**LOC100500068, Histone H2A, Glycine max [C6SZZ5]**

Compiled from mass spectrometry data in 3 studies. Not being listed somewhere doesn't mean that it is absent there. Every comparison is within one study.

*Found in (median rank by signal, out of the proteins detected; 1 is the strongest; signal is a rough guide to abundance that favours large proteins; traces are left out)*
- leaf (Glycine max with Tetranychus urticae) — rank 240 of 840 (1 study)
- radicle — rank 540 of 3100 (1 study)
- root — rank 2000 of 5500 (1 study)

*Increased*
- Tetranychus urticae infestation (21 days) vs not infested, in leaves of soybean plants (Glycine max): quantified only in infested 21 days (n=3)

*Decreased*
- 50 mM CaCl2 vs water, in radicles of germinating soybean seeds: 1.8-fold (n=3)